# Bltp3b – Bridge-like lipid transfer protein family member 3B, Mus musculus [A2RSJ4]

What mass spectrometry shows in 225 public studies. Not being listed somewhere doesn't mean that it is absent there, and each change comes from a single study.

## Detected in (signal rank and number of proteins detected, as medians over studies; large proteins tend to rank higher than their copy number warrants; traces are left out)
- MH22a cells; #1100 of 6300 (1 study)
- thalamus; #1500 of 8800 (1 study)
- muscle stem cells; #1400 of 6900 (1 study)
- cardiomyocytes; #580 of 910 (1 study)
- dentate gyrus; #1600 of 4700 (1 study)
- cortical astrocytes; #1900 of 6500 (1 study)
- prefrontal cortex; #1900 of 5600 (4 studies, 1500 to 3000)
- brain; #2000 of 6000 (28 studies, middle half 1600 to 3300)
- pancreatic cancer cells; #2200 of 7100 (1 study)
- spinal cord macrophages; #2500 of 8400 (1 study)
- lung fibroblasts; #2400 of 7100 (1 study)
- cerebral cortex; #2300 of 6500 (10 studies, middle half 2100 to 2900)
- N9 microglia; #2300 of 6300 (1 study)
- striatum; #2300 of 6100 (6 studies, 1300 to 4400)
- γδT17 cells; #2300 of 6100 (1 study)
- B16-F10 cells; #2600 of 7400 (1 study)
- cultured hippocampal neurons; #2000 of 4400 (1 study)
- bone marrow neutrophils; #2000 of 4200 (1 study)
- lung neutrophils; #2000 of 4200 (1 study)
- hippocampus; #2300 of 5000 (26 studies, middle half 1800 to 3300)
- bone marrow-derived macrophages; #2600 of 6400 (4 studies, 1400 to 4100)
- midbrain; #2400 of 5100 (1 study)
- testis; #3000 of 8400 (5 studies, 1900 to 5000)
- alveolar type 2 cells; #2100 of 3700 (1 study)
- round spermatids; #2700 of 6100 (2 studies, 2600 to 2800)
- corpus callosum; #2600 of 5100 (2 studies, 2200 to 2900)
- spermatocytes; #3000 of 7000 (1 study)
- NSC-34 cells; #2900 of 6300 (1 study)
- natural killer cells; #2500 of 4600 (1 study)
- hippocampal CA pyramidal cell layer; #2300 of 3800 (1 study)
- nucleus accumbens; #2800 of 5400 (1 study)
- B cells; #3200 of 6800 (2 studies, 3000 to 3400)
- glomeruli; #3800 of 9700 (1 study)
- immortalized bone marrow-derived macrophages; #2800 of 5100 (1 study)
- cortical GFP-negative cells; #2700 of 4700 (1 study)
- bone marrow; #3400 of 7600 (2 studies, 3200 to 3700)
- liver; #3300 of 6800 (18 studies, middle half 2800 to 4100)
- mast cells; #3300 of 6600 (1 study)
- mIMCD-3 cells; #2800 of 4700 (1 study)
- iKras PDAC cells; #2900 of 5100 (1 study)
- tenocytes; #3200 of 6200 (1 study)
- thoracic aorta; #3700 of 7900 (1 study)
- primary myoblasts; #3200 of 6000 (1 study)
- hippocampal neurons; #3700 of 8000 (1 study)
- NIH-3T3 cells; #3500 of 6800 (3 studies, 2200 to 3600)
- kidney; #3300 of 5900 (7 studies, 1700 to 4600)
- subcutaneous adipose tissue; #4000 of 8700 (1 study)
- fibroblasts; #3900 of 7900 (1 study)
- brown adipose tissue; #3500 of 6300 (2 studies, 2900 to 4000)
- frontal cortex; #3200 of 5400 (2 studies, 2300 to 4100)
- podocytes; #3800 of 7400 (1 study)
- cerebellum; #3700 of 6900 (3 studies, 1800 to 4100)
- gonadal white adipocytes; #4000 of 7600 (1 study)
- kidney tubules; #3400 of 5600 (1 study)
- glomerulus; #3600 of 6300 (3 studies, 3300 to 3700)
- bone marrow inflammatory monocytes; #3700 of 6700 (1 study)
- visceral adipose tissue; #4200 of 8700 (1 study)
- colon epithelial cells; #3900 of 7300 (2 studies, 3800 to 4100)
- microglia; #4000 of 7400 (1 study)
- activated CD4+ T cells; #3100 of 4600 (2 studies, 3000 to 3300)
- anterior presomitic mesoderm; #4100 of 7800 (1 study)
- somites; #4100 of 7800 (1 study)
- blood progenitor cells; #4200 of 8300 (1 study)
- hypothalamus; #3900 of 6700 (4 studies, 2000 to 4700)
- Ba/F3 cells; #3300 of 4900 (1 study)
- activated B cells; #4200 of 7800 (2 studies, 3800 to 4500)
- Th2 cells; #4100 of 7200 (2 studies, 4000 to 4100)
- posterior presomitic mesoderm; #4200 of 7800 (1 study)
- lung; #3900 of 6600 (7 studies, 2900 to 5700)
- B16 cells; #3600 of 5600 (1 study)
- embryonic fibroblasts; #4000 of 6800 (10 studies, middle half 2800 to 4600)
- hepatocytes; #4300 of 7700 (2 studies, 3600 to 5000)
- gonadal adipose tissue; #3900 of 6400 (1 study)
- skin fibroblasts; #3600 of 5400 (1 study)
- subcutaneous white adipose tissue; #3900 of 6100 (1 study)
- lung adenocarcinoma cells; #3700 of 5500 (1 study)
- CD8+ T cells; #4300 of 7400 (2 studies, 3800 to 4800)
- cultured microglia; #4300 of 7000 (1 study)
- dorsal root ganglion; #4400 of 7600 (2 studies, 3700 to 5200)
- spleen; #4400 of 7600 (2 studies, 4100 to 4800)
- C2C12 cells; #4400 of 7200 (1 study)
- preosteoclasts; #3800 of 5600 (1 study)
- spermatogonia; #4600 of 7300 (1 study)
- ML-1 cells; #4500 of 7100 (1 study)
- forebrain; #4700 of 7600 (1 study)
- primary neurons; #5200 of 9200 (1 study)
- intestine; #4900 of 8000 (1 study)
- CD4+ T cells; #4700 of 7100 (1 study)
- stomach; #4800 of 7100 (1 study)
- T cells; #4900 of 7400 (1 study)
- retina; #4900 of 7300 (1 study)
- IMG microglial cells; #5100 of 7800 (2 studies, 5000 to 5200)
- hippocampal graft (Homo sapiens with Mus musculus); #5000 of 7600 (1 study)
- BV-2 cells; #5300 of 8100 (1 study)
- MIN6 cells; #5400 of 8300 (1 study)
- pancreas; #5400 of 7900 (1 study)

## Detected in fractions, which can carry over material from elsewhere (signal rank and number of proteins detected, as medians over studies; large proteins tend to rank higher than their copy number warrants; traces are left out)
- cerebral cortex, synaptoneurosomes; #990 of 8600 (1 study)

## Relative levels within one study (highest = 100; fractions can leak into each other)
- brain 100, kidney 52, liver 41

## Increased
- brain of C57BL/6J mice; 4 weeks vs 1 week of age: 1.6x (n=9)
- primary CD4+ T cells from mice transduced with an empty vector; CD3/CD28 activation for 24 h vs non-stimulated, empty vector: 1.7x (n=4)
- primary CD4+ T cells from mice transduced with an empty vector; CD3/CD28 activation for 48 h vs non-stimulated, empty vector: 2.8x (n=4)
- mouse CD8 T cells activated and expanded in culture for 8 days; Dot1l knockout vs wild type: 2.1x (n=4)
- in vitro activated cytotoxic T lymphocytes from mouse, maintained in IL-2; Usp30 knockout vs wild type, both restimulated with anti-CD3 for 4.5 h plus cycloheximide: 1.8x (n=4)
- mouse EPP2 pancreatic cancer cells with doxycycline-induced Cas9; Elp3 knockout vs control, both with 50 nM rapamycin: 1.5x (n=5)
- kidney of 21-month-old male C57BL/6J mice; young plasma sEV injection vs PBS injection: 1.5x (n=4)
- mouse macrophages in culture; Neisseria OMVs (50 µg/mL, 24 h) vs PBS: 1.8x (n=3)
- sorted blood reticulocytes of mice; Ube2h conditional knockout (Vav1-Cre) vs wild type: 1.3x (n=3)
- spleen of C57BL/6J mice; 4 weeks vs 1 week of age: 1.7x (n=10)

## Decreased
- primary B cells from mouse lymph nodes, activated in culture; LPS + IL-4 stimulation vs naive: 2.3x (n=3)
- B cells purified from lymph nodes of adult C57BL/6 mice; anti-CD40 (40 h) vs naive: 1.7x (n=3)
- B cells purified from lymph nodes of adult C57BL/6 mice; anti-IgM (40 h) vs naive: 3.2x (n=3)
- B cells purified from lymph nodes of adult C57BL/6 mice; anti-IgM + anti-CD40 (40 h) vs naive: 2.1x (n=3)
- interscapular brown adipose tissue of mice; high-fat diet vs normal chow diet: 1.6x (n=4)
- EpCAM+ colonic epithelial cells sorted from distal colon of C57BL/6 mice; wild-type C. rodentium-attached cells (6 dpi) vs uninfected: 1.8x (n=3)
- EpCAM+ colonic epithelial cells sorted from distal colon of C57BL/6 mice; CRM12 C. rodentium-attached cells (6 dpi) vs uninfected: 1.8x (n=3)
- in vitro activated cytotoxic T lymphocytes from mouse, maintained in IL-2; cycloheximide vs none, during 4.5 h anti-CD3 restimulation, wild type: 2.1x (n=4)
- mouse embryonic fibroblasts and early iPSC colonies during reprogramming with Yamanaka factors; CYLD-deficient vs wild-type, day 4 of reprogramming: 1.5x (n=3)
- immortalized mouse embryonic fibroblasts; Clpp knockout vs control, both with non-targeting siRNA: quantified only in control (n=3)
- immortalized mouse embryonic fibroblasts; Lonp1 siRNA knockdown (48 h) vs non-targeting siRNA: quantified only in control (n=3)
- immortalized mouse embryonic fibroblasts; Clpp knockout plus Lonp1 knockdown vs control: quantified only in control (n=3)
- mouse Hepa1-6 hepatoma cells; 6-AN/Cys@ZIF-8 (24 h) vs untreated: 2.2x (n=4)
- cytoplasmic fraction of livers from 3-month-old C57BL/6 mice; hepatocyte-specific Atg7 knockout vs control: 2.6x
- mouse embryonic fibroblast (MEF) cells; osmotic stress (sucrose 450 mosm/L, 24 h) vs control medium, both mock transfected: quantified only in mock control (n=5)
- mouse embryonic fibroblast (MEF) cells; osmotic stress (sucrose 450 mosm/L, 24 h) vs control medium, both Bpgm knockdown: quantified only in siBPGM control (n=5)
- primary hepatocytes isolated from liver of adult male C57BL/6NTac mice and 2D-cultured vs liver of adult male C57BL/6NTac mice; 24 h 2D culture of primary hepatocytes vs whole liver: quantified only in Liver (n=8)
- testes of adult mice; Mov10l1 conditional knockout vs littermate control: 3.7x (n=5)

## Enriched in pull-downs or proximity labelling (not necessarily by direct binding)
- cerebral cortex of E18.5 mouse embryos; anti-Menin pull-down vs control IgG pull-down: quantified only in Menin IP (n=2)
- immunoprecipitates from E11.5 mouse embryos; IFT140 pull-down vs GFP control pull-down, in wild-type embryos: quantified only in WT IFT140 IP (n=6)
- immunoprecipitates from E11.5 mouse embryos; IFT140 pull-down vs GFP control pull-down, in Wdr35 knockout embryos: quantified only in KO IFT140 IP (n=6)
- immunoprecipitates from mouse hippocampus extract; anti-α1 IP vs anti-Gria2/3 control IP: 2.1x (n=4)
- streptavidin pull-downs of biotinylated proteins from mouse im-PSC-C2 pancreatic fibroblasts; BirA*-p130Cas proximity labelling vs BirA* alone: quantified only in p130Cas bait (n=3)
- streptavidin pull-downs from plantar paw skin of adult mice fed biotin water; Advillin-Cre TurboID vs Cre-negative control, both given biotin water: quantified only in TurboID peripheral terminals (n=9)

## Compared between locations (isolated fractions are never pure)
- Mus musculus; cTECs vs mTECs: 1.4x higher (n=3)
- Mus musculus; kidney vs brain: 1.9x lower (n=2)
- Mus musculus; liver vs brain: 2.4x lower (n=2)
- Mus musculus; liver vs brain: 1.6x lower (n=2)

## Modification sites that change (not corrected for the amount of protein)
- S1020 phosphorylation (A2RSJ4): cultured hippocampal neurons from mouse embryos (DIV21); high KCl (56 mM, 5 min) vs low KCl (5.6 mM, 5 min): 1.5x higher (n=4)
- S1108 phosphorylation (A2RSJ4): mouse 3T3-L1 adipocytes differentiated in culture; TNF vs untreated, both insulin-stimulated: 3.5x higher (n=4)
- S1111 phosphorylation (A2RSJ4): mouse 3T3-L1 adipocytes differentiated in culture; insulin (100 nM, 10 min) vs no insulin, in antimycin A-treated cells: 2.8x higher (n=4)
- S1111 phosphorylation (A2RSJ4): mouse NMuMG mammary epithelial cells stably expressing the indicated construct; Fgfr2 lacking exon 18 overexpression vs GFP: 2x higher (n=4)
- S1131 phosphorylation (A2RSJ4): cortex of 4-6 week-old mice; TrkC D240A;D242A knock-in vs wild type: 1.4x lower (n=4)
- S303 phosphorylation (A2RSJ4): mouse 3T3-L1 adipocytes differentiated in culture; insulin (100 nM, 10 min) vs no insulin, in control cells: quantified only in control insulin (n=6)
- S414 phosphorylation (A2RSJ4): mouse 3T3-L1 adipocytes differentiated in culture; insulin (100 nM, 10 min) vs no insulin, in dexamethasone-treated cells: 2.1x higher (n=4)
- S414 phosphorylation (A2RSJ4): mouse 3T3-L1 adipocytes differentiated in culture; dexamethasone vs untreated, both insulin-stimulated: 1.8x lower (n=4)
- S414 phosphorylation (A2RSJ4): mouse 3T3-L1 adipocytes differentiated in culture; TNF vs untreated, both insulin-stimulated: 1.6x higher (n=4)
- S414 phosphorylation (A2RSJ4): mouse 3T3-L1 adipocytes differentiated in culture; dexamethasone vs untreated, both unstimulated: 2.8x lower (n=4)
- S418 phosphorylation (A2RSJ4): 3T3-L1 adipocytes differentiated in culture from fibroblasts; insulin stimulation vs no insulin, both untreated: 2.4x higher (n=4)
- S418 phosphorylation (A2RSJ4): mouse 3T3-L1 adipocytes differentiated in culture; insulin (100 nM, 10 min) vs no insulin, in dexamethasone-treated cells: 2x higher (n=4)
- S418 phosphorylation (A2RSJ4): mouse 3T3-L1 adipocytes differentiated in culture; dexamethasone vs untreated, both insulin-stimulated: 1.9x lower (n=4)
- S418 phosphorylation (A2RSJ4): mouse 3T3-L1 adipocytes differentiated in culture; TNF vs untreated, both insulin-stimulated: 1.6x higher (n=4)
- S418 phosphorylation (A2RSJ4): mouse 3T3-L1 adipocytes differentiated in culture; dexamethasone vs untreated, both unstimulated: 2.7x lower (n=4)
- S418 phosphorylation (A2RSJ4): mouse Ba/F3 pro-B cells expressing JAK2; JAK2 V617F vs wild-type JAK2, both untreated: 1.8x higher (n=4)
- S418 phosphorylation (A2RSJ4): mouse embryonic stem cells (E14TG2a) differentiated towards epiblast-like cells; 24 h of epiblast-like cell induction vs untreated: 2.6x higher (n=4)
- S418 phosphorylation (A2RSJ4): mouse embryonic stem cells (E14TG2a) differentiated towards epiblast-like cells; 72 h of epiblast-like cell induction vs untreated: 3.2x higher (n=4)
- S418 phosphorylation (A2RSJ4): cultured hippocampal neurons from mouse embryos (DIV21); high KCl (56 mM, 5 min) vs low KCl (5.6 mM, 5 min): 1.6x lower (n=4)
- S418 phosphorylation (A2RSJ4): liver of adult male fasted mice with inducible hepatocyte-specific Lkb1 deletion or Cre-negative Lkb1 flox littermate controls; hepatocyte Lkb1 knockout vs wild type, fasted: quantified only in WT fasted (n=4)
- S423 phosphorylation (A2RSJ4): quiescent primary lung fibroblasts from mice, grown to confluence in culture; 450 mOsm/l medium vs 350 mOsm/l control, both at 37 °C: 1.7x lower (n=2)
- S886 phosphorylation (A2RSJ4): mouse 3T3-L1 adipocytes differentiated in culture; insulin (100 nM, 10 min) vs no insulin, in antimycin A-treated cells: 4.7x higher (n=4)
- S888 phosphorylation (A2RSJ4): mouse 3T3-L1 adipocytes differentiated in culture; TNF vs untreated, both insulin-stimulated: 2.2x higher (n=4)
- S888 phosphorylation (A2RSJ4): mouse 3T3-L1 adipocytes differentiated in culture; dexamethasone vs untreated, both unstimulated: 2.6x lower (n=4)
- S890 phosphorylation (A2RSJ4): mouse 3T3-L1 adipocytes differentiated in culture; insulin (100 nM, 10 min) vs no insulin, in dexamethasone-treated cells: 2.7x higher (n=4)
- S890 phosphorylation (A2RSJ4): mouse 3T3-L1 adipocytes differentiated in culture; insulin (100 nM, 10 min) vs no insulin, in MPQ-treated cells: 1.8x higher (n=4)
- S890 phosphorylation (A2RSJ4): mouse 3T3-L1 adipocytes differentiated in culture; dexamethasone vs untreated, both unstimulated: 2x lower (n=4)
- S934 phosphorylation (A2RSJ4): muscle bundles of mice; compound 258 (2 h) vs vehicle (2 h): 1.8x higher (n=5)
- S934 phosphorylation (A2RSJ4): mouse NMuMG mammary epithelial cells stably expressing the indicated construct; Fgfr2 lacking exon 18 overexpression vs GFP: 1.7x higher (n=4)
- S934 phosphorylation (A2RSJ4): mouse NMuMG mammary epithelial cells stably expressing the indicated construct; Fgfr2 lacking exon 18 vs full-length Fgfr2: 1.7x higher (n=4)
- S952 phosphorylation (A2RSJ4): mouse 3T3-L1 adipocytes differentiated in culture; insulin (100 nM, 10 min) vs no insulin, in dexamethasone-treated cells: 1.7x lower (n=4)
- S952 phosphorylation (A2RSJ4): mouse 3T3-L1 adipocytes differentiated in culture; chronic insulin vs untreated, both insulin-stimulated: 1.8x lower (n=4)
- S952 phosphorylation (A2RSJ4): mouse 3T3-L1 adipocytes differentiated in culture; dexamethasone vs untreated, both insulin-stimulated: 2x higher (n=4)
- S952 phosphorylation (A2RSJ4): mouse 3T3-L1 adipocytes differentiated in culture; TNF vs untreated, both insulin-stimulated: 2.2x higher (n=4); this study has 3 more such comparisons
- S967 phosphorylation (A2RSJ4): cortex of 4-6 week-old mice; TrkC D240A;D242A knock-in vs wild type: 1.3x higher (n=4)
- S988 phosphorylation (A2RSJ4): cortex of 4-6 week-old mice; TrkC D240A;D242A knock-in vs wild type: 1.4x lower (n=4)
- T1114 phosphorylation (A2RSJ4): mouse 3T3-L1 adipocytes differentiated in culture; dexamethasone vs untreated, both unstimulated: 2.3x lower (n=4)
- T420 phosphorylation (A2RSJ4): cultured hippocampal neurons from mouse embryos (DIV21); high KCl (56 mM, 5 min) vs low KCl (5.6 mM, 5 min): 1.4x lower (n=4)
- T781 phosphorylation (A2RSJ4): mouse 3T3-L1 adipocytes differentiated in culture; TNF vs untreated, both unstimulated: 2.4x higher (n=4)
- Y1012 phosphorylation (A2RSJ4): mouse 3T3-L1 adipocytes differentiated in culture; insulin (100 nM, 10 min) vs no insulin, in control cells: 1.9x lower (n=6)
- Y772 phosphotyrosine (A2RSJ4): mouse NMuMG mammary epithelial cells stably expressing the indicated construct; Fgfr2 lacking exon 18 vs full-length Fgfr2: 13x higher (n=3)